Title: Proteins of decellularized human lung extracellular matrix scaffolds [1-158 of 317]

Peripheral lung tissue from human lung transplant donors was decellularized to strip away cells and leave the extracellular matrix scaffold. The scaffold was digested for proteomics after deglycosylation with PNGase F. Such scaffolds were used as a model soil for studying how patient-derived cholangiocarcinoma organoids colonize the lung, a common metastatic site of this bile duct cancer.

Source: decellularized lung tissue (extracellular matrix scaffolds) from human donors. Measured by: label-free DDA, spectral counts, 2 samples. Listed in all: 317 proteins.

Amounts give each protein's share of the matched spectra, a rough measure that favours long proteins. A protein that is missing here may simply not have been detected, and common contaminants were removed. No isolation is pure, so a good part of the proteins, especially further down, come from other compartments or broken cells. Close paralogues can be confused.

{"gene": "COL6A3", "protein name": "Collagen alpha-3(VI) chain", "share (%)": 7.7, "seen in": "2/2"}
{"gene": "HSPG2", "protein name": "Basement membrane-specific heparan sulfate proteoglycan core protein", "share (%)": 5.7, "seen in": "2/2"}
{"gene": "COL6A1", "protein name": "Collagen alpha-1(VI) chain", "share (%)": 3.9, "seen in": "2/2"}
{"gene": "LAMA5", "protein name": "Laminin subunit alpha-5", "share (%)": 3.9, "seen in": "2/2"}
{"gene": "COL6A2", "protein name": "Collagen alpha-2(VI) chain", "share (%)": 3.5, "seen in": "2/2"}
{"gene": "LAMB2", "protein name": "Laminin subunit beta-2", "share (%)": 3.1, "seen in": "2/2"}
{"gene": "COL1A1", "protein name": "Collagen alpha-1(I) chain", "share (%)": 2.7, "seen in": "2/2"}
{"gene": "FBN1", "protein name": "Fibrillin-1", "share (%)": 2.6, "seen in": "2/2"}
{"gene": "LAMA3", "protein name": "Laminin subunit alpha-3", "share (%)": 2.6, "seen in": "2/2"}
{"gene": "COL6A6", "protein name": "Collagen alpha-6(VI) chain", "share (%)": 2.5, "seen in": "2/2"}
{"gene": "AMBP", "protein name": "Protein AMBP", "share (%)": 2.4, "seen in": "2/2"}
{"gene": "LAMC1", "protein name": "Laminin subunit gamma-1", "share (%)": 1.8, "seen in": "2/2"}
{"gene": "LAMB3", "protein name": "Laminin subunit beta-3", "share (%)": 1.5, "seen in": "2/2"}
{"gene": "COL1A2", "protein name": "Collagen alpha-2(I) chain", "share (%)": 1.5, "seen in": "2/2"}
{"gene": "ALB", "protein name": "Albumin", "share (%)": 1.4, "seen in": "2/2"}
{"gene": "POSTN", "protein name": "Periostin", "share (%)": 1.3, "seen in": "2/2"}
{"gene": "COL12A1", "protein name": "Collagen alpha-1(XII) chain", "share (%)": 1.2, "seen in": "2/2"}
{"gene": "TIMP3", "protein name": "Metalloproteinase inhibitor 3", "share (%)": 1.2, "seen in": "2/2"}
{"gene": "LAMC2", "protein name": "Laminin subunit gamma-2", "share (%)": 1.2, "seen in": "2/2"}
{"gene": "FN1", "protein name": "Fibronectin", "share (%)": 1.1, "seen in": "2/2"}
{"gene": "EMILIN1", "protein name": "EMILIN-1", "share (%)": 1.1, "seen in": "2/2"}
{"gene": "TGFBI", "protein name": "Transforming growth factor-beta-induced protein ig-h3", "share (%)": 1, "seen in": "2/2"}
{"gene": "COL4A2", "protein name": "Collagen alpha-2(IV) chain", "share (%)": 1, "seen in": "2/2"}
{"gene": "COL4A1", "protein name": "Collagen alpha-1(IV) chain", "share (%)": 0.89, "seen in": "2/2"}
{"gene": "FLNA", "protein name": "Filamin-A", "share (%)": 0.88, "seen in": "2/2"}
{"gene": "VTN", "protein name": "Vitronectin", "share (%)": 0.84, "seen in": "2/2"}
{"gene": "CLU", "protein name": "Clusterin", "share (%)": 0.84, "seen in": "2/2"}
{"gene": "NID1", "protein name": "Nidogen-1", "share (%)": 0.74, "seen in": "2/2"}
{"gene": "MYH11", "protein name": "Myosin-11", "share (%)": 0.7, "seen in": "2/2"}
{"gene": "C3", "protein name": "Complement C3", "share (%)": 0.7, "seen in": "2/2"}
{"gene": "EFEMP1", "protein name": "EGF-containing fibulin-like extracellular matrix protein 1", "share (%)": 0.69, "seen in": "2/2"}
{"gene": "FGA", "protein name": "Fibrinogen alpha chain", "share (%)": 0.67, "seen in": "2/2"}
{"gene": "ELN", "protein name": "Elastin", "share (%)": 0.66, "seen in": "2/2"}
{"gene": "SRPX", "protein name": "Sushi repeat-containing protein SRPX", "share (%)": 0.59, "seen in": "2/2"}
{"gene": "NPNT", "protein name": "Nephronectin", "share (%)": 0.58, "seen in": "2/2"}
{"gene": "COL14A1", "protein name": "Collagen alpha-1(XIV) chain", "share (%)": 0.56, "seen in": "2/2"}
{"gene": "MMP28", "protein name": "Matrix metalloproteinase-28", "share (%)": 0.54, "seen in": "2/2"}
{"gene": "ACTG1", "protein name": "Actin, cytoplasmic 2", "share (%)": 0.54, "seen in": "2/2"}
{"gene": "FGB", "protein name": "Fibrinogen beta chain", "share (%)": 0.53, "seen in": "2/2"}
{"gene": "BGN", "protein name": "Biglycan", "share (%)": 0.51, "seen in": "2/2"}
{"gene": "ACTA2", "protein name": "Actin, aortic smooth muscle", "share (%)": 0.49, "seen in": "2/2"}
{"gene": "CTSG", "protein name": "Cathepsin G", "share (%)": 0.43, "seen in": "2/2"}
{"gene": "MFAP4", "protein name": "Microfibril-associated glycoprotein 4", "share (%)": 0.41, "seen in": "2/2"}
{"gene": "FBLN2", "protein name": "Fibulin-2", "share (%)": 0.39, "seen in": "2/2"}
{"gene": "COL6A5", "protein name": "Collagen alpha-5(VI) chain", "share (%)": 0.38, "seen in": "2/2"}
{"gene": "CHST14", "protein name": "Carbohydrate sulfotransferase 14", "share (%)": 0.38, "seen in": "2/2"}
{"gene": "APCS", "protein name": "Serum amyloid P-component", "share (%)": 0.35, "seen in": "2/2"}
{"gene": "TGM2", "protein name": "Protein-glutamine gamma-glutamyltransferase 2", "share (%)": 0.34, "seen in": "2/2"}
{"gene": "FBLN1", "protein name": "Fibulin-1", "share (%)": 0.34, "seen in": "2/2"}
{"gene": "FGG", "protein name": "Fibrinogen gamma chain", "share (%)": 0.34, "seen in": "2/2"}
{"gene": "FBLN5", "protein name": "Fibulin-5", "share (%)": 0.34, "seen in": "2/2"}
{"gene": "MYH9", "protein name": "Myosin-9", "share (%)": 0.33, "seen in": "2/2"}
{"gene": "SLPI", "protein name": "Antileukoproteinase", "share (%)": 0.3, "seen in": "2/2"}
{"gene": "TNXB", "protein name": "Tenascin-X", "share (%)": 0.3, "seen in": "2/2"}
{"gene": "TNC", "protein name": "Tenascin", "share (%)": 0.3, "seen in": "2/2"}
{"gene": "COL4A4", "protein name": "Collagen alpha-4(IV) chain", "share (%)": 0.28, "seen in": "2/2"}
{"gene": "COL5A2", "protein name": "Collagen alpha-2(V) chain", "share (%)": 0.28, "seen in": "2/2"}
{"gene": "PRG4", "protein name": "Proteoglycan 4", "share (%)": 0.28, "seen in": "2/2"}
{"gene": "C4B", "protein name": "Complement C4-B", "share (%)": 0.28, "seen in": "2/2"}
{"gene": "MSN", "protein name": "Moesin", "share (%)": 0.27, "seen in": "2/2"}
{"gene": "SEMA3B", "protein name": "Semaphorin-3B", "share (%)": 0.27, "seen in": "2/2"}
{"gene": "HBB", "protein name": "Hemoglobin subunit beta", "share (%)": 0.27, "seen in": "2/2"}
{"gene": "COL3A1", "protein name": "Collagen alpha-1(III) chain", "share (%)": 0.27, "seen in": "2/2"}
{"gene": "VCAN", "protein name": "Versican core protein", "share (%)": 0.26, "seen in": "2/2"}
{"gene": "TUBB", "protein name": "Tubulin beta chain", "share (%)": 0.26, "seen in": "2/2"}
{"gene": "MEST", "protein name": "Mesoderm-specific transcript homolog protein", "share (%)": 0.25, "seen in": "2/2"}
{"gene": "WNT2", "protein name": "Protein Wnt-2", "share (%)": 0.24, "seen in": "2/2"}
{"gene": "TINAGL1", "protein name": "Tubulointerstitial nephritis antigen-like", "share (%)": 0.24, "seen in": "2/2"}
{"gene": "HTRA1", "protein name": "Serine protease HTRA1", "share (%)": 0.24, "seen in": "2/2"}
{"gene": "TNFSF13", "protein name": "Tumor necrosis factor ligand superfamily member 13", "share (%)": 0.23, "seen in": "2/2"}
{"gene": "P0DOX5", "protein name": "Immunoglobulin gamma-1 heavy chain", "share (%)": 0.23, "seen in": "2/2"}
{"gene": "EHD2", "protein name": "EH domain-containing protein 2", "share (%)": 0.23, "seen in": "2/2"}
{"gene": "PRELP", "protein name": "Prolargin", "share (%)": 0.22, "seen in": "2/2"}
{"gene": "IQGAP1", "protein name": "Ras GTPase-activating-like protein IQGAP1", "share (%)": 0.22, "seen in": "2/2"}
{"gene": "TAGLN", "protein name": "Transgelin", "share (%)": 0.22, "seen in": "2/2"}
{"gene": "LTBP1", "protein name": "Latent-transforming growth factor beta-binding protein 1", "share (%)": 0.22, "seen in": "2/2"}
{"gene": "AGRN", "protein name": "Agrin", "share (%)": 0.22, "seen in": "2/2"}
{"gene": "VWA1", "protein name": "von Willebrand factor A domain-containing protein 1", "share (%)": 0.21, "seen in": "2/2"}
{"gene": "TUBA1B", "protein name": "Tubulin alpha-1B chain", "share (%)": 0.21, "seen in": "2/2"}
{"gene": "COL4A3", "protein name": "Collagen alpha-3(IV) chain", "share (%)": 0.21, "seen in": "2/2"}
{"gene": "SERPINA1", "protein name": "Alpha-1-antitrypsin", "share (%)": 0.21, "seen in": "2/2"}
{"gene": "CD55", "protein name": "Complement decay-accelerating factor", "share (%)": 0.21, "seen in": "2/2"}
{"gene": "LAMB1", "protein name": "Laminin subunit beta-1", "share (%)": 0.21, "seen in": "2/2"}
{"gene": "APOE", "protein name": "Apolipoprotein E", "share (%)": 0.2, "seen in": "2/2"}
{"gene": "LAMA4", "protein name": "Laminin subunit alpha-4", "share (%)": 0.2, "seen in": "2/2"}
{"gene": "C9", "protein name": "Complement component C9", "share (%)": 0.2, "seen in": "2/2"}
{"gene": "LYZ", "protein name": "Lysozyme C", "share (%)": 0.2, "seen in": "2/2"}
{"gene": "PRSS23", "protein name": "Serine protease 23", "share (%)": 0.2, "seen in": "2/2"}
{"gene": "OLFML1", "protein name": "Olfactomedin-like protein 1", "share (%)": 0.2, "seen in": "2/2"}
{"gene": "MMP19", "protein name": "Matrix metalloproteinase-19", "share (%)": 0.19, "seen in": "2/2"}
{"gene": "COL4A5", "protein name": "Collagen alpha-5(IV) chain", "share (%)": 0.19, "seen in": "2/2"}
{"gene": "COL8A1", "protein name": "Collagen alpha-1(VIII) chain", "share (%)": 0.19, "seen in": "2/2"}
{"gene": "COL21A1", "protein name": "Collagen alpha-1(XXI) chain", "share (%)": 0.19, "seen in": "2/2"}
{"gene": "COL18A1", "protein name": "Collagen alpha-1(XVIII) chain", "share (%)": 0.19, "seen in": "2/2"}
{"gene": "GAL3ST4", "protein name": "Galactose-3-O-sulfotransferase 4", "share (%)": 0.19, "seen in": "2/2"}
{"gene": "PRDX1", "protein name": "Peroxiredoxin-1", "share (%)": 0.19, "seen in": "2/2"}
{"gene": "A2M", "protein name": "Alpha-2-macroglobulin", "share (%)": 0.18, "seen in": "2/2"}
{"gene": "ASPN", "protein name": "Asporin", "share (%)": 0.18, "seen in": "2/2"}
{"gene": "EPX", "protein name": "Eosinophil peroxidase", "share (%)": 0.18, "seen in": "2/2"}
{"gene": "LUM", "protein name": "Lumican", "share (%)": 0.18, "seen in": "2/2"}
{"gene": "QSOX1", "protein name": "Sulfhydryl oxidase 1", "share (%)": 0.17, "seen in": "2/2"}
{"gene": "MYO1C", "protein name": "Unconventional myosin-Ic", "share (%)": 0.17, "seen in": "2/2"}
{"gene": "AHNAK", "protein name": "Neuroblast differentiation-associated protein AHNAK", "share (%)": 0.17, "seen in": "1/2"}
{"gene": "RPL13A", "protein name": "Large ribosomal subunit protein uL13", "share (%)": 0.17, "seen in": "2/2"}
{"gene": "PRG2", "protein name": "Bone marrow proteoglycan", "share (%)": 0.17, "seen in": "2/2"}
{"gene": "GDF10", "protein name": "Growth/differentiation factor 10", "share (%)": 0.17, "seen in": "2/2"}
{"gene": "MFNG", "protein name": "Beta-1,3-N-acetylglucosaminyltransferase manic fringe", "share (%)": 0.17, "seen in": "2/2"}
{"gene": "LTBP4", "protein name": "Latent-transforming growth factor beta-binding protein 4", "share (%)": 0.17, "seen in": "2/2"}
{"gene": "DPT", "protein name": "Dermatopontin", "share (%)": 0.17, "seen in": "2/2"}
{"gene": "SERPINC1", "protein name": "Antithrombin-III", "share (%)": 0.17, "seen in": "2/2"}
{"gene": "CXCL12", "protein name": "Stromal cell-derived factor 1", "share (%)": 0.17, "seen in": "2/2"}
{"gene": "LOXL1", "protein name": "Lysyl oxidase homolog 1", "share (%)": 0.16, "seen in": "2/2"}
{"gene": "OGN", "protein name": "Mimecan", "share (%)": 0.16, "seen in": "2/2"}
{"gene": "DCN", "protein name": "Decorin", "share (%)": 0.16, "seen in": "2/2"}
{"gene": "RPS3", "protein name": "Small ribosomal subunit protein uS3", "share (%)": 0.16, "seen in": "2/2"}
{"gene": "ADH1B", "protein name": "All-trans-retinol dehydrogenase [NAD(+)] ADH1B", "share (%)": 0.16, "seen in": "2/2"}
{"gene": "LFNG", "protein name": "Beta-1,3-N-acetylglucosaminyltransferase lunatic fringe", "share (%)": 0.16, "seen in": "2/2"}
{"gene": "TF", "protein name": "Serotransferrin", "share (%)": 0.15, "seen in": "2/2"}
{"gene": "PKM", "protein name": "Pyruvate kinase PKM", "share (%)": 0.15, "seen in": "2/2"}
{"gene": "MMP23B", "protein name": "Matrix metalloproteinase-23", "share (%)": 0.14, "seen in": "2/2"}
{"gene": "HRG", "protein name": "Histidine-rich glycoprotein", "share (%)": 0.14, "seen in": "2/2"}
{"gene": "OLFML3", "protein name": "Olfactomedin-like protein 3", "share (%)": 0.14, "seen in": "2/2"}
{"gene": "TLN1", "protein name": "Talin-1", "share (%)": 0.14, "seen in": "2/2"}
{"gene": "ANXA1", "protein name": "Annexin A1", "share (%)": 0.14, "seen in": "2/2"}
{"gene": "AGPAT1", "protein name": "1-acyl-sn-glycerol-3-phosphate acyltransferase alpha", "share (%)": 0.14, "seen in": "2/2"}
{"gene": "TNFSF10", "protein name": "Tumor necrosis factor ligand superfamily member 10", "share (%)": 0.14, "seen in": "2/2"}
{"gene": "WNT2B", "protein name": "Protein Wnt-2b", "share (%)": 0.14, "seen in": "2/2"}
{"gene": "RPS9", "protein name": "Small ribosomal subunit protein uS4", "share (%)": 0.14, "seen in": "2/2"}
{"gene": "HBA1", "protein name": "Hemoglobin subunit alpha", "share (%)": 0.13, "seen in": "2/2"}
{"gene": "DNASE1L3", "protein name": "Deoxyribonuclease gamma", "share (%)": 0.13, "seen in": "2/2"}
{"gene": "MGAT1", "protein name": "Alpha-1,3-mannosyl-glycoprotein 2-beta-N-acetylglucosaminyltransferase", "share (%)": 0.13, "seen in": "2/2"}
{"gene": "ANGPTL2", "protein name": "Angiopoietin-related protein 2", "share (%)": 0.13, "seen in": "2/2"}
{"gene": "DKK2", "protein name": "Dickkopf-related protein 2", "share (%)": 0.13, "seen in": "2/2"}
{"gene": "NID2", "protein name": "Nidogen-2", "share (%)": 0.12, "seen in": "2/2"}
{"gene": "ACTN4", "protein name": "Alpha-actinin-4", "share (%)": 0.12, "seen in": "2/2"}
{"gene": "LTBP2", "protein name": "Latent-transforming growth factor beta-binding protein 2", "share (%)": 0.12, "seen in": "2/2"}
{"gene": "DSTN", "protein name": "Destrin", "share (%)": 0.12, "seen in": "2/2"}
{"gene": "LAMA2", "protein name": "Laminin subunit alpha-2", "share (%)": 0.12, "seen in": "2/2"}
{"gene": "CXCL17", "protein name": "C-X-C motif chemokine 17", "share (%)": 0.12, "seen in": "2/2"}
{"gene": "CCN5", "protein name": "CCN family member 5", "share (%)": 0.12, "seen in": "2/2"}
{"gene": "GAPDH", "protein name": "Glyceraldehyde-3-phosphate dehydrogenase", "share (%)": 0.11, "seen in": "2/2"}
{"gene": "EEF1A1", "protein name": "Elongation factor 1-alpha 1", "share (%)": 0.11, "seen in": "2/2"}
{"gene": "MYH10", "protein name": "Myosin-10", "share (%)": 0.11, "seen in": "2/2"}
{"gene": "IGLC2", "protein name": "Immunoglobulin lambda constant 2", "share (%)": 0.11, "seen in": "2/2"}
{"gene": "H4C1", "protein name": "Histone H4", "share (%)": 0.11, "seen in": "2/2"}
{"gene": "APOA1", "protein name": "Apolipoprotein A-I", "share (%)": 0.11, "seen in": "2/2"}
{"gene": "RNASE4", "protein name": "Ribonuclease 4", "share (%)": 0.11, "seen in": "2/2"}
{"gene": "RNASE3", "protein name": "Eosinophil cationic protein", "share (%)": 0.11, "seen in": "2/2"}
{"gene": "CNN1", "protein name": "Calponin-1", "share (%)": 0.11, "seen in": "2/2"}
{"gene": "DES", "protein name": "Desmin", "share (%)": 0.11, "seen in": "2/2"}
{"gene": "RPL18A", "protein name": "Large ribosomal subunit protein eL20", "share (%)": 0.11, "seen in": "2/2"}
{"gene": "ECM1", "protein name": "Extracellular matrix protein 1", "share (%)": 0.1, "seen in": "2/2"}
{"gene": "BMP5", "protein name": "Bone morphogenetic protein 5", "share (%)": 0.1, "seen in": "2/2"}
{"gene": "COL16A1", "protein name": "Collagen alpha-1(XVI) chain", "share (%)": 0.1, "seen in": "2/2"}
{"gene": "RPL4", "protein name": "Large ribosomal subunit protein uL4", "share (%)": 0.1, "seen in": "2/2"}
{"gene": "MATN2", "protein name": "Matrilin-2", "share (%)": 0.1, "seen in": "2/2"}
{"gene": "C17orf58", "protein name": "UPF0450 protein C17orf58", "share (%)": 0.1, "seen in": "2/2"}
{"gene": "EHD1", "protein name": "EH domain-containing protein 1", "share (%)": 0.1, "seen in": "2/2"}

Collagen VI chains, the basement-membrane proteoglycan perlecan (HSPG2) and laminin chains lead the list, including the alpha-5/beta-2 pair and the alpha-3, beta-3 and gamma-2 chains of laminin-332, alongside elastin, fibrillin-1 and fibulins typical of alveolar and airway matrix. Blood-derived proteins such as AMBP, albumin, fibrinogen chains and complement C3 remain trapped in the matrix. Smooth-muscle myosin, smooth-muscle actin and desmin show that some cellular material survived decellularization. Values are each protein's share of the spectral counts, not absolute amounts.